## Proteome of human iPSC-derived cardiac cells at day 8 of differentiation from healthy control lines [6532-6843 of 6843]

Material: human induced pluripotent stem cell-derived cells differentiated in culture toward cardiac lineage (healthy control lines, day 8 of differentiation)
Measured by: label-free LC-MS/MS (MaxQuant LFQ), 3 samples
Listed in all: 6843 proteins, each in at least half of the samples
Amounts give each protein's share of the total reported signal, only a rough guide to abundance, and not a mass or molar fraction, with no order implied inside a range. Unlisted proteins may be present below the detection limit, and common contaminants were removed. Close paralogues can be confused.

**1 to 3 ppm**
gene	protein name
ADAMTS15	A disintegrin and metalloproteinase with thrombospondin motifs 15
AKAP10	A-kinase anchor protein 10, mitochondrial
ANKHD1	Ankyrin repeat and KH domain-containing protein 1
ANKRD11	Ankyrin repeat domain-containing protein 11
ARHGAP18	Rho GTPase-activating protein 18
ARHGAP19	Rho GTPase-activating protein 19
ASAP3	Arf-GAP with SH3 domain, ANK repeat and PH domain-containing protein 3
ATL1	Atlastin-1
CD46	Membrane cofactor protein
CDK5RAP2	CDK5 regulatory subunit-associated protein 2
CEP78	Centrosomal protein of 78 kDa
CLSTN1	Calsyntenin-1
CORO6	Coronin-6
CYRIA	CYFIP-related Rac1 interactor A
DCX	Neuronal migration protein doublecortin
DIP2A	Disco-interacting protein 2 homolog A
DTX3	Probable E3 ubiquitin-protein ligase DTX3
EGFLAM	Pikachurin
FAM120C	Constitutive coactivator of PPAR-gamma-like protein 2
FLCN	Folliculin
GMNN	Geminin
HDAC8	Histone deacetylase 8
HECTD3	E3 ubiquitin-protein ligase HECTD3
IFT20	Intraflagellar transport protein 20 homolog
KAT14	Cysteine-rich protein 2-binding protein
KMT2B	Histone-lysine N-methyltransferase 2B
LIAS	Lipoyl synthase, mitochondrial
LMOD2	Leiomodin-2
LRIG2	Leucine-rich repeats and immunoglobulin-like domains protein 2
LXN	Latexin
MCRIP2	MAPK regulated corepressor interacting protein 2
MITD1	MIT domain-containing protein 1
MPPED2	Metallophosphoesterase MPPED2
MSL2	E3 ubiquitin-protein ligase MSL2
MTFMT	Methionyl-tRNA formyltransferase, mitochondrial
OGDHL	2-oxoglutarate dehydrogenase-like, mitochondrial
PHF1	PHD finger protein 1
PKMYT1	Membrane-associated tyrosine- and threonine-specific cdc2-inhibitory kinase
PNMA1	Paraneoplastic antigen Ma1
PNMA8A	Paraneoplastic antigen-like protein 8A
PYCARD	Apoptosis-associated speck-like protein containing a CARD
RAD51	DNA repair protein RAD51 homolog 1
RPUSD4	Pseudouridylate synthase RPUSD4, mitochondrial
SBF2	Myotubularin-related protein 13
SLC2A10	Solute carrier family 2, facilitated glucose transporter member 10
SNRNP48	U11/U12 small nuclear ribonucleoprotein 48 kDa protein
SNX21	Sorting nexin-21
SPATA33	Spermatogenesis-associated protein 33
SPICE1	Spindle and centriole-associated protein 1
SSH1	Protein phosphatase Slingshot homolog 1
SVEP1	Sushi, von Willebrand factor type A, EGF and pentraxin domain-containing protein 1
SYT6	Synaptotagmin-6
TEAD3	Transcriptional enhancer factor TEF-5
TMCC1	Transmembrane and coiled-coil domains protein 1
TTC9	Tetratricopeptide repeat protein 9A
TUFT1	Tuftelin
WASF3	Actin-binding protein WASF3
WDTC1	WD and tetratricopeptide repeats protein 1
ZNF195	Zinc finger protein 195

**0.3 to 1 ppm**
gene name	description
ABCC4	ATP-binding cassette sub-family C member 4
ABCD4	Lysosomal cobalamin transporter ABCD4
ABL2	Tyrosine-protein kinase ABL2
ABTB2	Ankyrin repeat and BTB/POZ domain-containing protein 2
ADAMTS2	A disintegrin and metalloproteinase with thrombospondin motifs 2
ADAMTS7	A disintegrin and metalloproteinase with thrombospondin motifs 7
AKIRIN2	Akirin-2
ALKBH2	DNA oxidative demethylase ALKBH2
AMPH	Amphiphysin
ANAPC16	Anaphase-promoting complex subunit 16
ANKRD52	Serine/threonine-protein phosphatase 6 regulatory ankyrin repeat subunit C
ARHGAP23	Rho GTPase-activating protein 23
ARHGAP29	Rho GTPase-activating protein 29
ARHGAP45	Rho GTPase-activating protein 45
ARMC5	Armadillo repeat-containing protein 5
ASB3	Ankyrin repeat and SOCS box protein 3
ASB6	Ankyrin repeat and SOCS box protein 6
ATAD5	ATPase family AAA domain-containing protein 5
ATG13	Autophagy-related protein 13
ATP7A	Copper-transporting ATPase 1
ATXN1L	Ataxin-1-like
BACH1	Transcription regulator protein BACH1
BAP1	Ubiquitin carboxyl-terminal hydrolase BAP1
BBS4	BBSome complex member BBS4
BCL9L	B-cell CLL/lymphoma 9-like protein
BCLAF3	BCLAF1 and THRAP3 family member 3
BNIP3L	BCL2/adenovirus E1B 19 kDa protein-interacting protein 3-like
BTBD10	BTB/POZ domain-containing protein 10
BTD	Biotinidase
C18orf21	UPF0711 protein C18orf21
C1orf43	Protein C1orf43
CABLES2	CDK5 and ABL1 enzyme substrate 2
CAMKK2	Calcium/calmodulin-dependent protein kinase kinase 2
CAMSAP2	Calmodulin-regulated spectrin-associated protein 2
CASP2	Caspase-2
CAVIN3	Caveolae-associated protein 3
CCDC106	Coiled-coil domain-containing protein 106
CCNH	Cyclin-H
CDC42EP4	Cdc42 effector protein 4
CDKN1C	Cyclin-dependent kinase inhibitor 1C
CEP128	Centrosomal protein of 128 kDa
CEP162	Centrosomal protein of 162 kDa
CFAP410	Cilia- and flagella-associated protein 410
CGAS	Cyclic GMP-AMP synthase
CHST12	Carbohydrate sulfotransferase 12
CKMT2	Creatine kinase S-type, mitochondrial
CLUAP1	Clusterin-associated protein 1
COX18	Cytochrome c oxidase assembly protein COX18, mitochondrial
CPQ	Carboxypeptidase Q
CRTC1	CREB-regulated transcription coactivator 1
CRTC3	CREB-regulated transcription coactivator 3
CRYM	Ketimine reductase mu-crystallin
CTIF	CBP80/20-dependent translation initiation factor
CTTNBP2	Cortactin-binding protein 2
CUEDC2	CUE domain-containing protein 2
CWF19L2	CWF19-like protein 2
CYSTM1	Cysteine-rich and transmembrane domain-containing protein 1
DCTN5	Dynactin subunit 5
DENND2B	DENN domain-containing protein 2B
DNAH10	Dynein axonemal heavy chain 10
DNAJC15	DnaJ homolog subfamily C member 15
DPH1	2-(3-amino-3-carboxypropyl)histidine synthase subunit 1
DSE	Dermatan-sulfate epimerase
DTWD1	tRNA-uridine aminocarboxypropyltransferase 1
DYM	Dymeclin
DYNC2I2	Cytoplasmic dynein 2 intermediate chain 2
EEF1AKMT2	EEF1A lysine methyltransferase 2
EMC9	ER membrane protein complex subunit 9
EPB41L1	Band 4.1-like protein 1
EPC1	Enhancer of polycomb homolog 1
ERCC5	DNA excision repair protein ERCC-5
ETV3	ETS translocation variant 3
FAM117B	Protein FAM117B
FAM161A	Protein FAM161A
FANCG	Fanconi anemia group G protein
FBXO42	F-box only protein 42
FERRY3	Ferry endosomal RAB5 effector complex subunit 3
FGFR1OP2	FGFR1 oncogene partner 2
FIRRM	FIGNL1-interacting regulator of recombination and mitosis
FOXN3/FOXN2	Forkhead box protein N3
FRMD4B	FERM domain-containing protein 4B
FRMD6	FERM domain-containing protein 6
FST	Follistatin
FYCO1	FYVE and coiled-coil domain-containing protein 1
GALK2	N-acetylgalactosamine kinase
GBA2	Non-lysosomal glucosylceramidase
GMEB2	Glucocorticoid modulatory element-binding protein 2
GORAB	RAB6-interacting golgin
GPN3	GPN-loop GTPase 3
H1-1	Histone H1.1
HDAC5	Histone deacetylase 5
HDDC3	Guanosine-3',5'-bis(diphosphate) 3'-pyrophosphohydrolase MESH1
HECW2	E3 ubiquitin-protein ligase HECW2
HERC5	E3 ISG15--protein ligase HERC5
HGSNAT	Heparan-alpha-glucosaminide N-acetyltransferase
HIRIP3	HIRA-interacting protein 3
HYAL2	Hyaluronidase-2
IDO1	Indoleamine 2,3-dioxygenase 1
IFRD2	Interferon-related developmental regulator 2
IFT56	Intraflagellar transport protein 56
IGSF8	Immunoglobulin superfamily member 8
ILRUN	Protein ILRUN
IRAK1	Interleukin-1 receptor-associated kinase 1
KBTBD8	Kelch repeat and BTB domain-containing protein 8
KCNAB2	Voltage-gated potassium channel subunit beta-2
KDM4A	Lysine-specific demethylase 4A
KLHL14	Kelch-like protein 14
KMT5C	Histone-lysine N-methyltransferase KMT5C
LDB2	LIM domain-binding protein 2
LHX5	LIM/homeobox protein Lhx5
LIN54	Protein lin-54 homolog
LOXL1	Lysyl oxidase homolog 1
LPIN1	Phosphatidate phosphatase LPIN1
MAN2C1	Alpha-mannosidase 2C1
MARCHF7	E3 ubiquitin-protein ligase MARCHF7
MCL1	Induced myeloid leukemia cell differentiation protein Mcl-1
MED29	Mediator of RNA polymerase II transcription subunit 29
MKLN1	Muskelin
MLIP	Muscular LMNA-interacting protein
MLLT3	Protein AF-9
MON1B	Vacuolar fusion protein MON1 homolog B
MPLKIP	M-phase-specific PLK1-interacting protein
MVB12B	Multivesicular body subunit 12B
MYO9A	Myosin IXA
N4BP3	NEDD4-binding protein 3
NADSYN1	Glutamine-dependent NAD(+) synthetase
NAPB	Beta-soluble NSF attachment protein
NCCRP1	F-box only protein 50
NEK4	Serine/threonine-protein kinase Nek4
NFATC4	Nuclear factor of activated T-cells, cytoplasmic 4
NHSL2	NHS-like protein 2
NPHP3	Nephrocystin-3
NR2C2AP	Nuclear receptor 2C2-associated protein
NSRP1	Nuclear speckle splicing regulatory protein 1
OIP5	Protein Mis18-beta
ORC1	Origin recognition complex subunit 1
OSBPL3	Oxysterol-binding protein-related protein 3
OSTM1	Osteopetrosis-associated transmembrane protein 1
PARP16	Protein mono-ADP-ribosyltransferase PARP16
PBLD	Phenazine biosynthesis-like domain-containing protein
PCDHB2	Protocadherin beta-2
PDP2	[Pyruvate dehydrogenase [acetyl-transferring]]-phosphatase 2, mitochondrial
PEX2	Peroxisome biogenesis factor 2
PGPEP1	Pyroglutamyl-peptidase 1
PHC3	Polyhomeotic-like protein 3
PHF20	PHD finger protein 20
PICK1	PRKCA-binding protein
PIMREG	Protein PIMREG
PKIG	cAMP-dependent protein kinase inhibitor gamma
PLEKHF2	Pleckstrin homology domain-containing family F member 2
POC5	Centrosomal protein POC5
POLL	DNA polymerase lambda
POLR3G	DNA-directed RNA polymerase III subunit RPC7
POLR3H	DNA-directed RNA polymerase III subunit RPC8
POT1	Protection of telomeres protein 1
POU3F2	POU domain, class 3, transcription factor 2
PPTC7	Protein phosphatase PTC7 homolog
PRDM2	PR domain zinc finger protein 2
PRRX1/PRRX2	Paired mesoderm homeobox protein 1
PSRC1	Proline/serine-rich coiled-coil protein 1
PTOV1	Prostate tumor-overexpressed gene 1 protein
R3HCC1	R3H and coiled-coil domain-containing protein 1
R3HCC1L	Coiled-coil domain-containing protein R3HCC1L
RAB22A	Ras-related protein Rab-22A
RAD54B	DNA repair and recombination protein RAD54B
RANGRF	Ran guanine nucleotide release factor
RARRES2	Retinoic acid receptor responder protein 2
RASA3	Ras GTPase-activating protein 3
RBIS	Ribosomal biogenesis factor
RBL1	Retinoblastoma-like protein 1
RBM18	Probable RNA-binding protein 18
RBMS2	RNA-binding motif, single-stranded-interacting protein 2
REL	Proto-oncogene c-Rel
RGP1	RAB6A-GEF complex partner protein 2
RGS12	Regulator of G-protein signaling 12
RHBDF1	Inactive rhomboid protein 1
RIOK2	Serine/threonine-protein kinase RIO2
RNASEH1	Ribonuclease H1
RNF123	E3 ubiquitin-protein ligase RNF123
RTEL1	Regulator of telomere elongation helicase 1
SCD5	Stearoyl-CoA desaturase 5
SCYL3	Protein-associating with the carboxyl-terminal domain of ezrin
SDHAF2	Succinate dehydrogenase assembly factor 2, mitochondrial
SEC14L1	SEC14-like protein 1
SELENOO	Protein adenylyltransferase SelO, mitochondrial
SEPHS2	Selenide, water dikinase 2
SESN3	Sestrin-3
SETX	Probable helicase senataxin
SEZ6L2	Seizure 6-like protein 2
SHARPIN	Sharpin
SIPA1L3	Signal-induced proliferation-associated 1-like protein 3
SKA2	Spindle and kinetochore-associated protein 2
SLC38A7	Sodium-coupled neutral amino acid transporter 7
SMCR8	Guanine nucleotide exchange protein SMCR8
SNUPN	Snurportin-1
SOWAHC	Ankyrin repeat domain-containing protein SOWAHC
SP2	Transcription factor Sp2
SPRYD7	SPRY domain-containing protein 7
SRPX	Sushi repeat-containing protein SRPX
SSX2IP	Afadin- and alpha-actinin-binding protein
ST3GAL6	Type 2 lactosamine alpha-2,3-sialyltransferase
STX2	Syntaxin-2
STYXL2	Serine/threonine/tyrosine-interacting-like protein 2
TADA2B	Transcriptional adapter 2-beta
TANC1	Protein TANC1
TBC1D1	TBC1 domain family member 1
TBC1D10A	TBC1 domain family member 10A
TCF3	Transcription factor E2-alpha
TCTN2	Tectonic-2
TIMM10B	Mitochondrial import inner membrane translocase subunit Tim10 B
TMEM35A	Novel acetylcholine receptor chaperone
TMT1B	Thiol S-methyltransferase TMT1B
TNRC6B	Trinucleotide repeat-containing gene 6B protein
TNRC6C	Trinucleotide repeat-containing gene 6C protein
TPD52L1	Tumor protein D53
TPGS2	Tubulin polyglutamylase complex subunit 2
TPST1	Protein-tyrosine sulfotransferase 1
TRAM2	Translocating chain-associated membrane protein 2
TRDMT1	tRNA (cytosine(38)-C(5))-methyltransferase
TRIT1	tRNA dimethylallyltransferase
TRMT44	Probable tRNA (uracil-O(2)-)-methyltransferase
TSR3	18S rRNA aminocarboxypropyltransferase
TTF1	Transcription termination factor 1
TUBGCP5	Gamma-tubulin complex component 5
TWNK	Twinkle mtDNA helicase
UBE3B	Ubiquitin-protein ligase E3B
UGCG	Ceramide glucosyltransferase
USP40	Ubiquitin carboxyl-terminal hydrolase 40
USP9Y	Ubiquitin carboxyl-terminal hydrolase 9Y
UST	Uronyl 2-sulfotransferase
VPS13D	Intermembrane lipid transfer protein VPS13D
VWDE	von Willebrand factor D and EGF domain-containing protein
WDR25	WD repeat-containing protein 25
WWP1	NEDD4-like E3 ubiquitin-protein ligase WWP1
XIAP	E3 ubiquitin-protein ligase XIAP
ZBTB17	Zinc finger and BTB domain-containing protein 17
ZBTB2	Zinc finger and BTB domain-containing protein 2
ZFPM1	Zinc finger protein ZFPM1
ZMIZ2	Zinc finger MIZ domain-containing protein 2
ZNF444	Zinc finger protein 444
ZNF511	Zinc finger protein 511
ZNF587	Zinc finger protein 587
ZNF589	Zinc finger protein 589
ZNF660	Zinc finger protein 660
ZNF691	Zinc finger protein 691
ZNF696	Zinc finger protein 696
ZNF770	Zinc finger protein 770
ZNF865	Zinc finger protein 865
ZNF90	Zinc finger protein 90

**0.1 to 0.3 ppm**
gene	name
COMTD1	Catechol O-methyltransferase domain-containing protein 1
GALNT16	Polypeptide N-acetylgalactosaminyltransferase 16
SMO	Protein smoothened
TXNDC16	Thioredoxin domain-containing protein 16